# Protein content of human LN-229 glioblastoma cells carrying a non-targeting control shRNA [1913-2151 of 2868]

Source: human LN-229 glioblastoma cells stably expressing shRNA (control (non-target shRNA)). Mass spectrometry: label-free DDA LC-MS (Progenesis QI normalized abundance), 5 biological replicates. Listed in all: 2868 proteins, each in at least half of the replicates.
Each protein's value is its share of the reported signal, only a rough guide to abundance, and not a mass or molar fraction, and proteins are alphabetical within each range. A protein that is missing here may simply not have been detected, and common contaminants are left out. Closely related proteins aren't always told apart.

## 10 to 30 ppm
• AAR2, Protein AAR2 homolog [Q9Y312]
• ABCF3, ATP-binding cassette sub-family F member 3 [Q9NUQ8]
• ABHD14B, Putative protein-lysine deacylase ABHD14B [Q96IU4]
• ABI1, Abl interactor 1 [Q8IZP0]
• ACAA2, 3-ketoacyl-CoA thiolase, mitochondrial [P42765]
• ACAD9, Complex I assembly factor ACAD9, mitochondrial [Q9H845]
• ACAT1, Acetyl-CoA acetyltransferase, mitochondrial [P24752]
• ADD1, Alpha-adducin [P35611]
• ADPGK, ADP-dependent glucokinase [Q9BRR6]
• AFG2A, ATPase family gene 2 protein homolog A [Q8NB90]
• AFG3L2, Mitochondrial inner membrane m-AAA protease component AFG3L2 [Q9Y4W6]
• AGA, N(4)-(beta-N-acetylglucosaminyl)-L-asparaginase [P20933]
• AGFG1, Arf-GAP domain and FG repeat-containing protein 1 [P52594]
• AK3, GTP:AMP phosphotransferase AK3, mitochondrial [Q9UIJ7]
• ALDH16A1, Aldehyde dehydrogenase family 16 member A1 [Q8IZ83]
• ALDH1B1, Aldehyde dehydrogenase X, mitochondrial [P30837]
• AMPD2, AMP deaminase 2 [Q01433]
• APPL1, DCC-interacting protein 13-alpha [Q9UKG1]
• ARIH1, E3 ubiquitin-protein ligase ARIH1 [Q9Y4X5]
• ARL3, ADP-ribosylation factor-like protein 3 [P36405]
• ARMCX3, Armadillo repeat-containing X-linked protein 3 [Q9UH62]
• ARPC5L, Actin-related protein 2/3 complex subunit 5-like protein [Q9BPX5]
• ASF1B, Histone chaperone ASF1B [Q9NVP2]
• ASPSCR1, Tether containing UBX domain for GLUT4 [Q9BZE9]
• ATG3, Ubiquitin-like-conjugating enzyme ATG3 [Q9NT62]
• AURKB, Aurora kinase B [Q96GD4]
• BAIAP2, BAR/IMD domain-containing adapter protein 2 [Q9UQB8]
• BCL2L13, Bcl-2-like protein 13 [Q9BXK5]
• BCS1L, Mitochondrial chaperone BCS1 [Q9Y276]
• BRAT1, Integrator complex assembly factor BRAT1 [Q6PJG6]
• BROX, BRO1 domain-containing protein BROX [Q5VW32]
• BTF3L4, Transcription factor BTF3 homolog 4 [Q96K17]
• BUD23, 18S rRNA (guanine-N(7))-methyltransferase [O43709]
• CAMK4, Calcium/calmodulin-dependent protein kinase type IV [Q16566]
• CAP2, Adenylyl cyclase-associated protein 2 [P40123]
• CAST, Calpastatin [P20810]
• CCDC124, Coiled-coil domain-containing protein 124 [Q96CT7]
• CCDC22, Coiled-coil domain-containing protein 22 [O60826]
• CCDC6, Coiled-coil domain-containing protein 6 [Q16204]
• CCDC86, Coiled-coil domain-containing protein 86 [Q9H6F5]
• CCNK, Cyclin-K [O75909]
• CD276, CD276 antigen [Q5ZPR3]
• CD2AP, CD2-associated protein [Q9Y5K6]
• CDC23, Cell division cycle protein 23 homolog [Q9UJX2]
• CDC27, Cell division cycle protein 27 homolog [P30260]
• CDH13, Cadherin-13 [P55290]
• CEBPZ, CCAAT/enhancer-binding protein zeta [Q03701]
• CHCHD2/CHCHD2P9, Coiled-coil-helix-coiled-coil-helix domain-containing protein 2 [Q9Y6H1]
• CHLSN, Protein cholesin [Q9BRJ6]
• CLNS1A, Methylosome subunit pICln [P54105]
• CLTA, Clathrin light chain A [P09496]
• CNOT1, CCR4-NOT transcription complex subunit 1 [A5YKK6]
• COG4, Conserved oligomeric Golgi complex subunit 4 [Q9H9E3]
• COMMD4, COMM domain-containing protein 4 [Q9H0A8]
• COPS7A, COP9 signalosome complex subunit 7a [Q9UBW8]
• CRIP2, Cysteine-rich protein 2 [P52943]
• CSNK1A1, Casein kinase I isoform alpha [P48729]
• CYB5A, Cytochrome b5 [P00167]
• DCK, Deoxycytidine kinase [P27707]
• DCUN1D1, DCN1-like protein 1 [Q96GG9]
• DDX41, Probable ATP-dependent RNA helicase DDX41 [Q9UJV9]
• DDX54, ATP-dependent RNA helicase DDX54 [Q8TDD1]
• DEPDC7, DEP domain-containing protein 7 [Q96QD5]
• DFFA, DNA fragmentation factor subunit alpha [O00273]
• DHPS, Deoxyhypusine synthase [P49366]
• DHRS7, Dehydrogenase/reductase SDR family member 7 [Q9Y394]
• DHX38, Pre-mRNA-splicing factor ATP-dependent RNA helicase PRP16 [Q92620]
• DLAT, Dihydrolipoyllysine-residue acetyltransferase component of pyruvate dehydrogenase complex, mitochondrial [P10515]
• DNAAF5, Dynein axonemal assembly factor 5 [Q86Y56]
• DNAJB6, DnaJ homolog subfamily B member 6 [O75190]
• DPH5, Diphthine methyl ester synthase [Q9H2P9]
• DYNLRB1/DYNLRB2, Dynein light chain roadblock-type 1 [Q9NP97]
• EIF2AK4, eIF-2-alpha kinase GCN2 [Q9P2K8]
• EIF2B2, Translation initiation factor eIF2B subunit beta [P49770]
• EMC2, ER membrane protein complex subunit 2 [Q15006]
• ENAH, Protein enabled homolog [Q8N8S7]
• EPS15L1, Epidermal growth factor receptor substrate 15-like 1 [Q9UBC2]
• ERGIC3, Endoplasmic reticulum-Golgi intermediate compartment protein 3 [Q9Y282]
• EXOSC3, Exosome complex component RRP40 [Q9NQT5]
• FAHD2A/FAHD2B, Oxaloacetate tautomerase FAHD2A, mitochondrial [Q96GK7]
• FHOD1, FH1/FH2 domain-containing protein 1 [Q9Y613]
• FIP1L1, Pre-mRNA 3'-end-processing factor FIP1 [Q6UN15]
• FKBP11, Peptidyl-prolyl cis-trans isomerase FKBP11 [Q9NYL4]
• FLOT1, Flotillin-1 [O75955]
• FN3KRP, Ketosamine-3-kinase [Q9HA64]
• FOXK1, Forkhead box protein K1 [P85037]
• GALK1, Galactokinase [P51570]
• GCLC, Glutamate--cysteine ligase catalytic subunit [P48506]
• GINS4, DNA replication complex GINS protein SLD5 [Q9BRT9]
• GLA, Alpha-galactosidase A [P06280]
• GNE, Bifunctional UDP-N-acetylglucosamine 2-epimerase/N-acetylmannosamine kinase [Q9Y223]
• GNL1, Guanine nucleotide-binding protein-like 1 [P36915]
• GNPNAT1, Glucosamine 6-phosphate N-acetyltransferase [Q96EK6]
• GOLT1B, Vesicle transport protein GOT1B [Q9Y3E0]
• GPKOW, G-patch domain and KOW motifs-containing protein [Q92917]
• GRPEL1, GrpE protein homolog 1, mitochondrial [Q9HAV7]
• GSK3B, Glycogen synthase kinase-3 beta [P49841]
• GTF3C1, General transcription factor 3C polypeptide 1 [Q12789]
• GTF3C5, General transcription factor 3C polypeptide 5 [Q9Y5Q8]
• HAX1, HCLS1-associated protein X-1 [O00165]
• HEXIM1, Protein HEXIM1 [O94992]
• HSD17B11, Estradiol 17-beta-dehydrogenase 11 [Q8NBQ5]
• HSDL2, Hydroxysteroid dehydrogenase-like protein 2 [Q6YN16]
• ILK, Scaffold protein ILK [Q13418]
• INPPL1, Phosphatidylinositol 3,4,5-trisphosphate 5-phosphatase 2 [O15357]
• IPO8, Importin-8 [O15397]
• IRF2BP1, Interferon regulatory factor 2-binding protein 1 [Q8IU81]
• ISY1, Pre-mRNA-splicing factor ISY1 homolog [Q9ULR0]
• ITPK1, Inositol-tetrakisphosphate 1-kinase [Q13572]
• KIF2A, Kinesin-like protein KIF2A [O00139]
• KIFBP, KIF-binding protein [Q96EK5]
• KPNA1, Importin subunit alpha-5 [P52294]
• LAS1L, Ribosomal biogenesis protein LAS1L [Q9Y4W2]
• LMAN2L, VIP36-like protein [Q9H0V9]
• LOXL2, Lysyl oxidase homolog 2 [Q9Y4K0]
• LPCAT1, Lysophosphatidylcholine acyltransferase 1 [Q8NF37]
• LRRFIP1, Leucine-rich repeat flightless-interacting protein 1 [Q32MZ4]
• LSG1, Large subunit GTPase 1 homolog [Q9H089]
• LSM12, Protein LSM12 [Q3MHD2]
• LSM6, U6 snRNA-associated Sm-like protein LSm6 [P62312]
• LSM8, U6 snRNA-associated Sm-like protein LSm8 [O95777]
• LUZP1, Leucine zipper protein 1 [Q86V48]
• MAP2K2, Dual specificity mitogen-activated protein kinase kinase 2 [P36507]
• MAP4K4, Mitogen-activated protein kinase kinase kinase kinase 4 [O95819]
• MCCC2, Methylcrotonoyl-CoA carboxylase beta chain, mitochondrial [Q9HCC0]
• MEMO1, Protein MEMO1 [Q9Y316]
• MICAL3, [F-actin]-monooxygenase MICAL3 [Q7RTP6]
• MICALL1, MICAL-like protein 1 [Q8N3F8]
• MNAT1, CDK-activating kinase assembly factor MAT1 [P51948]
• MORF4L1, Mortality factor 4-like protein 1 [Q9UBU8]
• MRPL10, Large ribosomal subunit protein uL10m [Q7Z7H8]
• MRPL47, Large ribosomal subunit protein uL29m [Q9HD33]
• MRPL49, Large ribosomal subunit protein mL49 [Q13405]
• MRPS17, Small ribosomal subunit protein uS17m [Q9Y2R5]
• MRPS27, Small ribosomal subunit protein mS27 [Q92552]
• MRPS28, Small ribosomal subunit protein bS1m [Q9Y2Q9]
• MRPS30, Large ribosomal subunit protein mL65 [Q9NP92]
• MRPS35, Small ribosomal subunit protein mS35 [P82673]
• NACC1, Nucleus accumbens-associated protein 1 [Q96RE7]
• NAT10, RNA cytidine acetyltransferase [Q9H0A0]
• NCAPG2, Condensin-2 complex subunit G2 [Q86XI2]
• NCOA5, Nuclear receptor coactivator 5 [Q9HCD5]
• NDUFA5, NADH dehydrogenase [ubiquinone] 1 alpha subcomplex subunit 5 [Q16718]
• NDUFS5, NADH dehydrogenase [ubiquinone] iron-sulfur protein 5 [O43920]
• NIFK, MKI67 FHA domain-interacting nucleolar phosphoprotein [Q9BYG3]
• NIT1, Deaminated glutathione amidase [Q86X76]
• NNMT, Nicotinamide N-methyltransferase [P40261]
• NOC4L, Nucleolar complex protein 4 homolog [Q9BVI4]
• NOP16, Nucleolar protein 16 [Q9Y3C1]
• NPC2, NPC intracellular cholesterol transporter 2 [P61916]
• NR2F2, COUP transcription factor 2 [P24468]
• NSA2, Ribosome biogenesis protein NSA2 homolog [O95478]
• NUBP2, Cytosolic Fe-S cluster assembly factor NUBP2 [Q9Y5Y2]
• NUDT4/NUDT10, Diphosphoinositol polyphosphate phosphohydrolase 2 [Q9NZJ9]
• NUP62, Nuclear pore glycoprotein p62 [P37198]
• ODR4, Protein odr-4 homolog [Q5SWX8]
• OVCA2, Esterase OVCA2 [Q8WZ82]
• PAK1, Serine/threonine-protein kinase PAK 1 [Q13153]
• PDXK, Pyridoxal kinase [O00764]
• PGRMC1, Membrane-associated progesterone receptor component 1 [O00264]
• PHC2, Polyhomeotic-like protein 2 [Q8IXK0]
• PIK3R4, Phosphoinositide 3-kinase regulatory subunit 4 [Q99570]
• PKN2, Serine/threonine-protein kinase N2 [Q16513]
• PLD3, 5'-3' exonuclease PLD3 [Q8IV08]
• PMVK, Phosphomevalonate kinase [Q15126]
• POGZ, Pogo transposable element with ZNF domain [Q7Z3K3]
• POLR3C, DNA-directed RNA polymerase III subunit RPC3 [Q9BUI4]
• PPIL3, Peptidyl-prolyl cis-trans isomerase-like 3 [Q9H2H8]
• PPM1A, Protein phosphatase 1A [P35813]
• PPP1R12A, Protein phosphatase 1 regulatory subunit 12A [O14974]
• PPP1R14B, Protein phosphatase 1 regulatory subunit 14B [Q96C90]
• PPP4R2, Serine/threonine-protein phosphatase 4 regulatory subunit 2 [Q9NY27]
• PRKAA1, 5'-AMP-activated protein kinase catalytic subunit alpha-1 [Q13131]
• PSMD10, 26S proteasome non-ATPase regulatory subunit 10 [O75832]
• PSME4, Proteasome activator complex subunit 4 [Q14997]
• PTPN12, Tyrosine-protein phosphatase non-receptor type 12 [Q05209]
• QSOX2, Sulfhydryl oxidase 2 [Q6ZRP7]
• QTRT2, Queuine tRNA-ribosyltransferase accessory subunit 2 [Q9H974]
• RAB22A/RAB31, Ras-related protein Rab-22A [Q9UL26]
• RABAC1, Prenylated Rab acceptor protein 1 [Q9UI14]
• RABGGTB, Geranylgeranyl transferase type-2 subunit beta [P53611]
• RB1, Retinoblastoma-associated protein [P06400]
• RBM15, RNA-binding protein 15 [Q96T37]
• RCL1, RNA 3'-terminal phosphate cyclase-like protein [Q9Y2P8]
• RNASEH2A, Ribonuclease H2 subunit A [O75792]
• RRAGA, Ras-related GTP-binding protein A [Q7L523]
• SAMHD1, Deoxynucleoside triphosphate triphosphohydrolase SAMHD1 [Q9Y3Z3]
• SCARB2, Lysosome membrane protein 2 [Q14108]
• SEC11C, Signal peptidase complex catalytic subunit SEC11C [Q9BY50]
• SEC14L2, SEC14-like protein 2 [O76054]
• SEL1L, Protein sel-1 homolog 1 [Q9UBV2]
• SF3B5, Splicing factor 3B subunit 5 [Q9BWJ5]
• SLC12A2, Solute carrier family 12 member 2 [P55011]
• SLC5A3, Sodium/myo-inositol cotransporter [P53794]
• SLK, STE20-like serine/threonine-protein kinase [Q9H2G2]
• SMCHD1, Structural maintenance of chromosomes flexible hinge domain-containing protein 1 [A6NHR9]
• SNX27, Sorting nexin-27 [Q96L92]
• SNX9, Sorting nexin-9 [Q9Y5X1]
• SORT1, Sortilin [Q99523]
• SPCS1, Signal peptidase complex subunit 1 [Q9Y6A9]
• SPECC1L, Cytospin-A [Q69YQ0]
• SPR, Sepiapterin reductase [P35270]
• SRSF4, Serine/arginine-rich splicing factor 4 [Q08170]
• STAG2, Cohesin subunit SA-2 [Q8N3U4]
• STAM, Signal transducing adapter molecule 1 [Q92783]
• SUMF2, Inactive C-alpha-formylglycine-generating enzyme 2 [Q8NBJ7]
• SUPV3L1, ATP-dependent RNA helicase SUPV3L1, mitochondrial [Q8IYB8]
• TAP1, Antigen peptide transporter 1 [Q03518]
• TBC1D5, TBC1 domain family member 5 [Q92609]
• TBL2, Transducin beta-like protein 2 [Q9Y4P3]
• TFB2M, Dimethyladenosine transferase 2, mitochondrial [Q9H5Q4]
• TFCP2/UBP1, Alpha-globin transcription factor CP2 [Q12800]
• THOC2, THO complex subunit 2 [Q8NI27]
• THOC5, THO complex subunit 5 [Q13769]
• TLE3, Transducin-like enhancer protein 3 [Q04726]
• TM9SF1, Transmembrane 9 superfamily member 1 [O15321]
• TMEM97, Sigma intracellular receptor 2 [Q5BJF2]
• TMX2, Thioredoxin-related transmembrane protein 2 [Q9Y320]
• TMX3, Protein disulfide-isomerase TMX3 [Q96JJ7]
• TMX4, Thioredoxin-related transmembrane protein 4 [Q9H1E5]
• TOP2B, DNA topoisomerase 2-beta [Q02880]
• TRNT1, CCA tRNA nucleotidyltransferase 1, mitochondrial [Q96Q11]
• TSNAX, Translin-associated protein X [Q99598]
• TUBGCP3, Gamma-tubulin complex component 3 [Q96CW5]
• TXNDC9, Thioredoxin domain-containing protein 9 [O14530]
• UBE2S, Ubiquitin-conjugating enzyme E2 S [Q16763]
• UBLCP1, Ubiquitin-like domain-containing CTD phosphatase 1 [Q8WVY7]
• USP15, Ubiquitin carboxyl-terminal hydrolase 15 [Q9Y4E8]
• USP48, Ubiquitin carboxyl-terminal hydrolase 48 [Q86UV5]
• USP9X, Ubiquitin carboxyl-terminal hydrolase 9X [Q93008]
• UTP25, U3 small nucleolar RNA-associated protein 25 homolog [Q68CQ4]
• VAMP7, Vesicle-associated membrane protein 7 [P51809]
• VRK1, Serine/threonine-protein kinase VRK1 [Q99986]
• WASHC5, WASH complex subunit 5 [Q12768]
• WDR11, WD repeat-containing protein 11 [Q9BZH6]
• WDR18, WD repeat-containing protein 18 [Q9BV38]
• YIPF3, Protein YIPF3 [Q9GZM5]
• ZMYND8, MYND-type zinc finger-containing chromatin reader ZMYND8 [Q9ULU4]
• ZNRD2, Protein ZNRD2 [O60232]